**CG8858 Proteasome-associated protein ECM29 homolog, Drosophila melanogaster [Q9V677]**

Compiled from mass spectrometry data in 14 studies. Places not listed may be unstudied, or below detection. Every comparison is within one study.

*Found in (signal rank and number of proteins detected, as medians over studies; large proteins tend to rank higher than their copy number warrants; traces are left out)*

S2R+ cells — no. 230 of 4200 (1 study)
preblastoderm embryo extract — no. 250 of 2500 (1 study)
testis — no. 1300 of 5700 (1 study)
embryo — no. 800 of 1600 (1 study)
whole body — no. 1500 of 4900 (2 studies, 860 to 2100)
midgut — no. 1200 of 2400 (1 study)
head — no. 1800 of 5300 (3 studies, 1500 to 2800)
prepupa — no. 2400 of 6900 (1 study)
larva — no. 2100 of 5100 (2 studies, 1500 to 2700)

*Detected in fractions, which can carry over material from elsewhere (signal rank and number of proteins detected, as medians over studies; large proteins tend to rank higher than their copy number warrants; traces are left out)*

ovarian somatic cells, chromatin — no. 180 of 690 (1 study)
S2 cells, lipid droplets — no. 1100 of 4100 (1 study)

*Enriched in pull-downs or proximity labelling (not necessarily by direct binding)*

Cmb:GFP with GFP nanobody-TurboID vs flies without Cmb:GFP, in streptavidin pull-downs from testes lysates of Drosophila expressing GFP nanobody-TurboID: 2.9× (n=3)